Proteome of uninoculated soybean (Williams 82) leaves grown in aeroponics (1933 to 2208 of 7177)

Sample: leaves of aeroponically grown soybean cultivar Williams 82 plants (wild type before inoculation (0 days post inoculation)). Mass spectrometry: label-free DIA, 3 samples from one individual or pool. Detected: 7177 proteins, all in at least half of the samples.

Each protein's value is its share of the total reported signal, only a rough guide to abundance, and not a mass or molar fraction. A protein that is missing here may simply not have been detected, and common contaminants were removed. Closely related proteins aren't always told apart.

1933. LOC100804209 – Chlororespiratory reduction 41 [I1M3I8]  72 ppm
1934. GLYMA_05G217300 – Dynamin-related protein 5A [I1K693]  72 ppm
1935. LOC100811250 – RING-type E3 ubiquitin transferase [K7MQ50]  72 ppm
1936. LOC547864 – Phosphoinositide phospholipase C [Q43443]  71 ppm
1937. LOC100802135 – glucan endo-1,3-beta-D-glucosidase [I1KSB7]  71 ppm
1938. A0A0R0JK18 – Transcription factor CBF/NF-Y/archaeal histone domain-containing protein  71 ppm
1939. LOC100784739 – RNA helicase [I1N696]  71 ppm
1940. LOC100808237 – K Homology domain-containing protein [I1NCB1]  71 ppm
1941. LOC100785725 – cysteine desulfurase [I1J9H6]  71 ppm
1942. CHR3 – NADP-dependent oxidoreductase domain-containing protein [I1MQN4]  71 ppm
1943. LOC100817449 – Serine/threonine-protein phosphatase [I1L2I7]  71 ppm
1944. LOC100815533 – Imidazole glycerol phosphate synthase hisHF [I1N0Y1]  71 ppm
1945. LOC100785544 – Uncharacterized protein [I1KY80]  71 ppm
1946. LOC100793186 – histidine--tRNA ligase [I1JPP8]  71 ppm
1947. NANMT1 – Nicotinate N-methyltransferase 1 [I1M2U5]  71 ppm
1948. LOC100781504 – Coatomer subunit alpha [I1LJ90]  71 ppm
1949. GLYMA_13G261400 – Metallo-beta-lactamase domain-containing protein [I1M2S7]  71 ppm
1950. LOC100783566 – RRM domain-containing protein [I1MJ68]  71 ppm
1951. I1JCB6 – chitinase  71 ppm
1952. GLYMA_02G165300 – pyruvate kinase [A0A0R0L5B0]  71 ppm
1953. LOC100810571 – Thylakoid membrane protein slr0575 [C6T7J8]  71 ppm
1954. LOC100499753 – Mitochondrial import receptor subunit TOM20 [C6SW69]  71 ppm
1955. LOC100301880 – Peroxisomal biogenesis factor 11 family protein [B6ZK00]  71 ppm
1956. aos2 – Allene oxide synthase [A0MAV6]  71 ppm
1957. GLYMA_13G258500 – peptidylprolyl isomerase [K7M1X9]  71 ppm
1958. LOC100799703 – NADP-dependent oxidoreductase domain-containing protein [K7KGX2]  71 ppm
1959. LOC100797009 – RRM domain-containing protein [I1L4Z3]  71 ppm
1960. LOC100780174 – Uncharacterized protein [I1MPF6]  71 ppm
1961. LOC100775287 – Serpin domain-containing protein [I1JTG3]  71 ppm
1962. LOC100808473 – Gfo/Idh/MocA-like oxidoreductase N-terminal domain-containing protein [I1M540]  71 ppm
1963. LOC100789210 – carotenoid 9,10-dioxygenase [A0A0R4J4U0]  71 ppm
1964. LOC100526908 – 7,8-dihydroneopterin aldolase [C6T2Q2]  70 ppm
1965. ARGS – Arginyl-tRNA synthetase [I1J4H0]  70 ppm
1966. LOC100790895 – Carboxypeptidase [I1N3Z7]  70 ppm
1967. I1KAZ0 – HTH OST-type domain-containing protein  70 ppm
1968. GLYMA_19G116700 – polyribonucleotide nucleotidyltransferase [A0A0R0EWL1]  70 ppm
1969. LOC100799633 – DUF2996 domain-containing protein [I1MKM9]  70 ppm
1970. LOC100811698 – Signal recognition particle 54 kDa protein [I1KGZ5]  70 ppm
1971. DHAR1 – glutathione dehydrogenase (ascorbate) [I1LFD6]  70 ppm
1972. I1M513 – POTRA domain-containing protein  70 ppm
1973. LOC100795325 – Uncharacterized protein [A0A0R4J4A9]  70 ppm
1974. I1JHN5 – Cytochrome b-c1 complex subunit 8  70 ppm
1975. LOC100306119 – glutathione transferase [I1J727]  70 ppm
1976. GLYMA_08G104300 – RW1-like protein [I1KS20]  70 ppm
1977. LOC100799113 – Uncharacterized protein [A0A0R0FMI4]  70 ppm
1978. LOC100800463 – Ribosomal protein L35A [C6TBI4]  70 ppm
1979. LOC100803098 – RRM domain-containing protein [K7N0E4]  70 ppm
1980. LOC100803376 – TOG domain-containing protein [I1J702]  70 ppm
1981. LOC100775828 – ornithine carbamoyltransferase [K7KHU1]  70 ppm
1982. rpl32 – Large ribosomal subunit protein bL32c [Q2PMN0]  70 ppm
1983. GLYMA_12G181400 – C2H2-type domain-containing protein [I1LTR4]  70 ppm
1984. K7M5A2 – Folylpolyglutamate synthase  70 ppm
1985. LOC100813007 – beta-ketoacyl-[acyl-carrier-protein] synthase III [I1L735]  70 ppm
1986. LOC547725 – Branched-chain-amino-acid aminotransferase-like protein 1 [I1JRF2]  70 ppm
1987. GLYMA_15G152600 – Uncharacterized protein [I1MGP8]  70 ppm
1988. LOC100776337 – glutaminase [C6TDU5]  70 ppm
1989. LOC100787373 – Suppressor of forked domain-containing protein [K7KFI9]  70 ppm
1990. GLYMA_11G061000 – Tetratricopeptide SHNi-TPR domain-containing protein [I1LHJ6]  69 ppm
1991. C6TN79 – Uncharacterized protein  69 ppm
1992. LOC547838 – Uncharacterized protein [I1KPN3]  69 ppm
1993. LOC100500613 – Mitochondrial import inner membrane translocase subunit [C6T294]  69 ppm
1994. LOC100805596 – Uncharacterized protein [I1JT73]  69 ppm
1995. GLYMA_08G087100 – Thioredoxin domain-containing protein [I1KRI6]  69 ppm
1996. LOC100787122 – Protein TPLATE [I1MLL7]  69 ppm
1997. GLYMA_05G176300 – Ras-related protein Rab11A [I1K4H5]  69 ppm
1998. ACX1 – Acyl-coenzyme A oxidase [Q945U3]  69 ppm
1999. GLYMA_06G133300 – Cytochrome b5 heme-binding domain-containing protein [K7KUV3]  69 ppm
2000. LOC100795521 – FAD/NAD(P)-binding domain-containing protein [I1K526]  69 ppm
2001. LOC100784239 – 3-hydroxyisobutyrate dehydrogenase-like 1, mitochondrial [I1K5Z3]  69 ppm
2002. LOC100797874 – Chlorophyll(Ide) b reductase NOL, chloroplastic [I1MI92]  69 ppm
2003. I1JKF0 – RRM domain-containing protein  69 ppm
2004. LOC100791285 – Glucose-6-phosphate isomerase [I1JV38]  69 ppm
2005. A0A0R0I7T2 – AAA+ ATPase domain-containing protein  69 ppm
2006. LOC100809304 – Cyclin delta-3 [I1LHC6]  69 ppm
2007. LOC100802984 – Remorin C-terminal domain-containing protein [I1KID4]  69 ppm
2008. LOC100805465 – Ribulose bisphosphate carboxylase/oxygenase activase, chloroplastic [I1M608]  69 ppm
2009. LOC100789625 – Outer envelope pore protein 37, chloroplastic [I1MQS1]  69 ppm
2010. LOC100801237 – NADP-dependent oxidoreductase domain-containing protein [A0A0R0IV52]  69 ppm
2011. GLYMA_02G082000 – Myb-like domain-containing protein [I1JDE9]  69 ppm
2012. GLYMA_13G158200 – Phytocyanin domain-containing protein [A0A0R0GP18]  69 ppm
2013. LOC100813168 – Sucrose-phosphate synthase [I1KY06]  69 ppm, found in 2 of 3
2014. GLYMA_11G065500 – tyrosine--tRNA ligase [I1LHP3]  69 ppm
2015. GLYMA_10G211400 – Chorismate synthase [I1LD16]  69 ppm
2016. C6SZ54 – Uncharacterized protein  68 ppm
2017. LOC100801516 – Chlororespiratory reduction 7 [K7MW87]  68 ppm
2018. A0A0R0EL35 – COP9 signalosome complex subunit 2  68 ppm
2019. I1JPG3 – Arginine/serine-rich splicing factor  68 ppm
2020. I1MY38 – Histidine kinase/HSP90-like ATPase domain-containing protein  68 ppm
2021. GLYMA_13G072500 – Nudix hydrolase domain-containing protein [A0A0R0GRC9]  68 ppm
2022. LOC100805110 – Hyaluronan/mRNA-binding protein domain-containing protein [I1KJK0]  68 ppm
2023. LOC100782377 – Peptidase metallopeptidase domain-containing protein [A0A0R0KY07]  68 ppm
2024. LOC100788807 – Cation-transporting P-type ATPase N-terminal domain-containing protein [I1NA25]  68 ppm
2025. LOC100527228 – Calcyclin-binding protein [C6T3P3]  68 ppm
2026. LOC100783175 – Phosphotransferase [I1K5Z4]  68 ppm
2027. I1NCV4 – N-acyl-aliphatic-L-amino acid amidohydrolase  68 ppm
2028. LOC100795779 – Fungal lipase-like domain-containing protein [C6TNI2]  68 ppm
2029. I1N512 – Amidohydrolase-related domain-containing protein  68 ppm
2030. A0A0R0KUQ0 – Eukaryotic translation initiation factor 3 subunit H  68 ppm
2031. LOC100813799 – CS domain-containing protein [C6TKE3]  68 ppm
2032. LOC100775219 – beta-glucosidase [K7LBF4]  68 ppm
2033. ALDH6B3 – methylmalonate-semialdehyde dehydrogenase (CoA acylating) [K7M9V5]  68 ppm
2034. LOC100793361 – ABC-type xenobiotic transporter [I1L7W1]  68 ppm
2035. LOC100783618 – Translation initiation factor IF2/IF5 domain-containing protein [I1JHM4]  68 ppm
2036. LOC100785987 – Carboxypeptidase [I1LTM8]  68 ppm
2037. LOC100813840 – MBD domain-containing protein [C6T9F2]  68 ppm
2038. LOC100807687 – Long-chain-fatty-acid--CoA ligase [I1JQU3]  68 ppm
2039. LOC100787483 – Glycosyltransferase [I1MP01]  68 ppm
2040. A0A0R0HFZ0 – NAD(P)-binding domain-containing protein  68 ppm
2041. GLYMA_11G180900 – cyanoalanine nitrilase [A0A0R0HW00]  68 ppm
2042. LOC100792275 – RRM domain-containing protein [I1L4X7]  68 ppm
2043. GSTU1 – Glutathione S-transferase [C6T188]  68 ppm
2044. LOC100812448 – GMP synthase [glutamine-hydrolyzing] [I1KPB0]  67 ppm
2045. LOC100785602 – Aspartic proteinase [K7KGI6]  67 ppm
2046. LOC100812757 – Fibronectin type III-like domain-containing protein [I1LVZ8]  67 ppm
2047. LOC100499625 – Aconitate hydratase [I1J8H1]  67 ppm
2048. C6SWC1 – Double-stranded DNA-binding protein  67 ppm
2049. LOC100811883 – ABC transporter domain-containing protein [I1KPR0]  67 ppm
2050. GLYMA_03G055500 – Peptidase M24 domain-containing protein [I1JLC4]  67 ppm
2051. LOC100785442 – Plasma membrane ATPase [A0A0R0KAU1]  67 ppm
2052. CYP72A67 – Cytochrome P450 monooxygenase [I1KW78]  67 ppm
2053. LOC100800253 – Nucleoside phosphorylase domain-containing protein [I1JSG1]  67 ppm
2054. LOC100809006 – Band 7 domain-containing protein [C6TMQ6]  67 ppm
2055. A0A0R0KZ92 – Rubredoxin-like domain-containing protein  67 ppm
2056. I1L6B1 – C3H1-type domain-containing protein  67 ppm
2057. LOC100788930 – 4-hydroxy-tetrahydrodipicolinate synthase [I1L6T8]  67 ppm
2058. GLYMA_05G163400 – Uncharacterized protein [A0A0R4J3B7]  67 ppm
2059. GLYMA_09G139200 – Remorin [I1L377]  67 ppm
2060. GLYMA_19G243000 – Cupin type-2 domain-containing protein [I1NC74]  67 ppm
2061. LOC100813755 – 4a-hydroxytetrahydrobiopterin dehydratase [A0A0R0HS87]  67 ppm
2062. LOC100810846 – Glutathione reductase [I1JD78]  67 ppm
2063. LOC100794913 – Uncharacterized protein [I1JJQ4]  67 ppm
2064. GLYMA_15G012500 – Phosphoribulokinase/uridine kinase domain-containing protein [I1MCK5]  67 ppm
2065. GLYMA_14G035700 – Peptidyl-prolyl cis-trans isomerase [I1M753]  66 ppm
2066. LOC100794574 – Tr-type G domain-containing protein [I1LA71]  66 ppm
2067. I1KUE9 – Uncharacterized protein  66 ppm
2068. LOC100785850 – Peptide-N4-(N-acetyl-beta-glucosaminyl)asparagine amidase A [I1KDK5]  66 ppm
2069. LOC100798328 – Branched-chain-amino-acid aminotransferase [C6T8V8]  66 ppm
2070. LOC100305759 – Prefoldin subunit 3 [C6SWJ2]  66 ppm
2071. A0A0R4J4K4 – Protein DETOXIFICATION  66 ppm
2072. GLYMA_17G064600 – 4-coumarate:coenzyme A ligase [I1MSS3]  66 ppm
2073. LOC100789212 – AB hydrolase-1 domain-containing protein [I1K9B3]  66 ppm
2074. LOC100797539 – Uncharacterized protein [I1J8D4]  66 ppm
2075. LOC100778323 – J domain-containing protein [I1LVB6]  66 ppm
2076. LOC100796487 – WPP domain-containing protein [K7K8E5]  66 ppm
2077. I1LEK6 – Cyclase  66 ppm
2078. LOC100775182 – Enoyl reductase (ER) domain-containing protein [A0A0R0IIS7]  66 ppm
2079. LOC100781622 – Proteasome activator subunit 4 [I1KYS4]  66 ppm
2080. GLYMA_13G070100 – Uncharacterized protein [I1LWE3]  66 ppm
2081. LOC100790247 – Lysosomal Pro-X carboxypeptidase [A0A0R0H7D8]  65 ppm
2082. LOC100790627 – Acyl-coenzyme A oxidase [I1KEV4]  65 ppm
2083. GLYMA_07G115500 – Patatin [I1KJJ2]  65 ppm
2084. GLYMA_15G135800 – cyclin-dependent kinase [I1MG96]  65 ppm
2085. LOC100814615 – AT-hook motif nuclear-localized protein [C6T9A7]  65 ppm
2086. LOC100818193 – Pyruvate kinase [I1LDJ1]  65 ppm
2087. LOC100802763 – Tyrosinase copper-binding domain-containing protein [K7KJM5]  65 ppm
2088. atp8 – H(+)-transporting two-sector ATPase [M1FIU8]  65 ppm
2089. LOC100794736 – Splicing factor 3A subunit 1 [I1KZW4]  65 ppm
2090. I1JXU2 – Thioesterase domain-containing protein  65 ppm
2091. GLYMA_06G275700 – Aspartate aminotransferase [A0A0R0JTF7]  65 ppm
2092. LOC100793165 – Association with the SNF1 complex (ASC) domain-containing protein [A0A0R0L2D6]  65 ppm
2093. LOC100800826 – 5'-nucleotidase [I1LYF7]  65 ppm
2094. LOC100794269 – Peptidase A1 domain-containing protein [I1NCM4]  65 ppm
2095. LOC100818382 – Chromo domain-containing protein [I1LIP2]  65 ppm
2096. LOC100816876 – UDP-N-acetylglucosamine diphosphorylase [I1KRI1]  65 ppm
2097. LOC100819162 – Delta(3)-Delta(2)-enoyl-CoA isomerase [I1M292]  65 ppm
2098. A0A0R0I6L4 – RRM domain-containing protein  65 ppm
2099. LOC100787757 – Gfo/Idh/MocA-like oxidoreductase N-terminal domain-containing protein [I1NH77]  65 ppm
2100. LOC100527784 – DSBA-like thioredoxin domain-containing protein [C6T5E5]  65 ppm
2101. LOC100786287 – Tyrosine specific protein phosphatases domain-containing protein [I1LCP2]  65 ppm
2102. LOC100817371 – MPN domain-containing protein [A0A0R4J3E6]  65 ppm
2103. LOC100788318 – Monocopper oxidase-like protein SKU5 [I1K0L3]  65 ppm
2104. LOC100782004 – Dihydrolipoyl dehydrogenase [I1MRP6]  65 ppm
2105. A0A0R0E752 – Argonaute 4  64 ppm
2106. GLYMA_11G154200 – Uridine 5'-monophosphate synthase [I1LLC6]  64 ppm
2107. LOC100816590 – RRM domain-containing protein [K7K898]  64 ppm
2108. GLYMA_02G202100 – Phthiocerol/phthiodiolone dimycocerosyl transferase C-terminal domain-containing protein [I1JGM7]  64 ppm
2109. A0A0R4J3H1 – Uncharacterized protein  64 ppm
2110. LOC100777600 – AIG1-type G domain-containing protein [K7KQN4]  64 ppm
2111. A0A0R0F8K6 – Expansin  64 ppm
2112. GLYMA_01G027300 – MHD domain-containing protein [I1J553]  64 ppm
2113. LOC100776354 – 40S ribosomal protein S27 [I1JD07]  64 ppm
2114. LOC100806533 – mannosyl-glycoprotein endo-beta-N-acetylglucosaminidase [A0A0R0G9J8]  64 ppm
2115. LOC106795490 – BED-type domain-containing protein [K7M034]  64 ppm
2116. LOC100805081 – Serine/threonine-protein phosphatase [C6TJ48]  64 ppm
2117. GLYMA_18G282800 – Importin N-terminal domain-containing protein [A0A368UGP3]  64 ppm
2118. I1LMV4 – Lipoyl-binding domain-containing protein  64 ppm
2119. GLYMA_16G050800 – Translocon-associated protein subunit beta [A0A0R0FLS7]  64 ppm
2120. LOC100783169 – Uncharacterized protein [I1LRJ6]  64 ppm
2121. LOC100816387 – Fiber protein Fb15 [I1L1D9]  64 ppm
2122. LOC100786978 – oxoglutarate dehydrogenase (succinyl-transferring) [I1JDR2]  64 ppm
2123. A0A0R0KFD0 – HMG box domain-containing protein  64 ppm
2124. LOC100775420 – Cysteine synthase [I1LBI3]  64 ppm
2125. LOC100796303 – arginine--tRNA ligase [I1J4G6]  64 ppm
2126. LOC100805527 – Thioredoxin domain-containing protein [C6TES2]  64 ppm
2127. LOC100791764 – Uncharacterized protein [I1MSD9]  64 ppm
2128. GLYMA_01G241000 – Cysteine-rich receptor-like protein kinase 10 [A0A0R4J2L4]  64 ppm
2129. A0A0R0EJT9 – Nodulin-like domain-containing protein  64 ppm
2130. GSTF10 – glutathione transferase [Q9FQD4]  64 ppm
2131. LOC100802570 – Uncharacterized protein [I1N675]  64 ppm
2132. A0A0R0HBQ2 – Uncharacterized protein  64 ppm
2133. ALDH18B2 – Delta-1-pyrroline-5-carboxylate synthase [I1JI26]  64 ppm
2134. LOC100809675 – AT-hook motif nuclear-localized protein [I1JRT6]  64 ppm
2135. LOC100527183 – peptidylprolyl isomerase [C6T3J6]  64 ppm
2136. GLYMA_07G206800 – Cysteine synthase [A0A0R0J5W4]  64 ppm
2137. LOC100812717 – AB hydrolase-1 domain-containing protein [I1NBV8]  64 ppm
2138. LOC100786749 – Abscisic acid receptor PYR1 [A0A0R0IT34]  64 ppm
2139. LOC100775877 – F-box domain-containing protein [I1MAY4]  63 ppm
2140. A0A0R0G189 – Cullin family profile domain-containing protein  63 ppm
2141. C6SZI8 – GTP-binding protein SAR1A  63 ppm
2142. GLYMA_03G129300 – Methyltransferase type 11 domain-containing protein [I1JN67]  63 ppm
2143. GLYMA_19G067800 – HIT domain-containing protein [I1N7B1]  63 ppm
2144. I1M5N9 – Aminotransferase class I/classII domain-containing protein  63 ppm
2145. LOC100787248 – Protease Do-like 5, chloroplastic [K7M141]  63 ppm
2146. C6TKV0 – Auxin-repressed protein  63 ppm
2147. GLYMA_02G173900 – C3H1-type domain-containing protein [I1JG21]  63 ppm
2148. LOC100818821 – Nudix hydrolase domain-containing protein [I1M666]  63 ppm
2149. GLYMA_13G189500 – Cysteine proteinase inhibitor [I1M0K3]  63 ppm
2150. LOC100809292 – isoleucine--tRNA ligase [I1LIK8]  63 ppm
2151. I1JJ67 – Small nuclear ribonucleoprotein-associated protein  63 ppm
2152. C6TGX5 – MPBQ/MBSQ family SAM-binding methyltransferase profile domain-containing protein  63 ppm
2153. LOC100801732 – asparagine--tRNA ligase [I1K0Q4]  63 ppm
2154. LOC100777692 – GDP-mannose 4,6-dehydratase [I1J8M6]  63 ppm
2155. GLYMA_04G147700 – Heme oxygenase 1 [I1JW65]  63 ppm
2156. GLYMA_17G021400 – Inosine/uridine-preferring nucleoside hydrolase domain-containing protein [I1MRC4]  63 ppm
2157. GLYMA_05G105800 – Uncharacterized protein [I1K2E4]  63 ppm
2158. A0A0R0K0R3 – Small nuclear ribonucleoprotein Sm D2  63 ppm
2159. LOC100781480 – GYF domain-containing protein [I1JL83]  63 ppm
2160. LOC100787131 – RuvB-like helicase [I1KYT6]  63 ppm
2161. A0A0R0IVL3 – Post-illumination chlorophyll fluorescence increase  63 ppm
2162. LOC100782594 – Translocase of chloroplast [I1N8J5]  63 ppm
2163. LOC100783932 – Uncharacterized protein [I1ME95]  63 ppm
2164. A0A0R0K263 – Uncharacterized protein  63 ppm
2165. LOC100783122 – UBC core domain-containing protein [C6SV99]  63 ppm
2166. LOC100812296 – Alpha/beta hydrolase fold-3 domain-containing protein [I1L3P1]  63 ppm
2167. LOC100816894 – Clustered mitochondria protein homolog [I1KTK7]  63 ppm
2168. LOC100792883 – Uncharacterized protein [K7LSM3]  63 ppm
2169. LOC100810038 – N-acetyltransferase domain-containing protein [I1JWF0]  63 ppm
2170. LOC100791916 – Heparanase-like protein 3 [I1L281]  63 ppm
2171. LOC100777151 – Enhancer of mRNA-decapping protein 4 WD40 repeat region domain-containing protein [I1MFV0]  63 ppm
2172. GLYMA_16G048100 – Alpha-mannosidase [A0A0R0FLH6]  63 ppm
2173. LOC100804856 – Insulin-degrading enzyme-like 1, peroxisomal [K7KEW2]  63 ppm
2174. LOC100794995 – SEC7 domain-containing protein [I1LYC1]  62 ppm
2175. ALDH2C3 – Aldehyde dehydrogenase domain-containing protein [I1KIS2]  62 ppm
2176. LOC100799817 – Uncharacterized protein [I1KYX0]  62 ppm
2177. LOC100780171 – Pectin acetylesterase [I1MMH3]  62 ppm
2178. LOC100788673 – Clathrin light chain [I1M0C6]  62 ppm
2179. A0A0R0I7I9 – Protein kinase domain-containing protein  62 ppm
2180. GLYMA_14G005300 – FAS1 domain-containing protein [A0A0R0G7B7]  62 ppm
2181. A0A0R0K3H1 – Chlorophyll a-b binding protein, chloroplastic  62 ppm
2182. GLYMA_18G034300 – Delta-1-pyrroline-5-carboxylate synthase [A0A0R0EVL3]  62 ppm
2183. LOC100800397 – Sucrose-phosphatase [I1L9P5]  62 ppm
2184. FBP – Fructose-1,6-bisphosphatase, chloroplastic [Q42796]  62 ppm
2185. GLYMA_03G045600 – Dirigent protein [A0A0R0KLM2]  62 ppm
2186. A0A0R0L2F3 – ubiquitinyl hydrolase 1  62 ppm
2187. K7LAK0 – MI domain-containing protein  62 ppm
2188. LOC100793630 – 2,4-dienoyl-CoA reductase [(3E)-enoyl-CoA-producing] [C6TMK2]  62 ppm
2189. GLYMA_04G199200 – E2 ubiquitin-conjugating enzyme [A0A0R4J375]  62 ppm
2190. LOC100794013 – nicotinate-nucleotide diphosphorylase (carboxylating) [I1L2T1]  62 ppm
2191. LOC100799921 – Ketol-acid reductoisomerase [I1LUL9]  62 ppm
2192. LOC100306068 – Pre-mRNA cleavage factor Im 25 kDa subunit [C6SXT8]  62 ppm
2193. GLYMA_16G036100 – Polynucleotide phosphorylase 1 [A0A0R0FKW9]  62 ppm
2194. LOC100814757 – aspartate-semialdehyde dehydrogenase [I1KQD8]  62 ppm
2195. GLYMA_03G205500 – D-lactate dehydrogenase (cytochrome) [A0A368ULS0]  62 ppm
2196. LOC100813909 – Eukaryotic translation initiation factor 6 [I1L3P5]  62 ppm
2197. C6TBZ4 – Fe2OG dioxygenase domain-containing protein  62 ppm
2198. LOC100499692 – Embryo-specific protein ATS3B [C6SVI7]  62 ppm
2199. LOC100779340 – RRM domain-containing protein [K7KEB2]  62 ppm
2200. LOC100815230 – 3-hydroxyisobutyryl-CoA hydrolase [I1K5T3]  62 ppm
2201. A0A0R0IV94 – Glucose-6-phosphate 1-dehydrogenase  62 ppm
2202. LOC100794691 – Complex III subunit II [I1KV08]  62 ppm
2203. LOC100802518 – alpha-glucosidase [A0A0R0I6Y6]  62 ppm
2204. LOC102659805 – RuvB-like helicase [K7KZ42]  62 ppm
2205. LOC100305546 – Cytochrome b5 heme-binding domain-containing protein [I1MKF6]  62 ppm
2206. I1M094 – MI domain-containing protein  62 ppm
2207. A0A0R0HMK4 – Phosphatidylinositol-specific phospholipase C X domain-containing protein  62 ppm
2208. LOC100817943 – 60S ribosomal protein L27 [I1KRI7]  62 ppm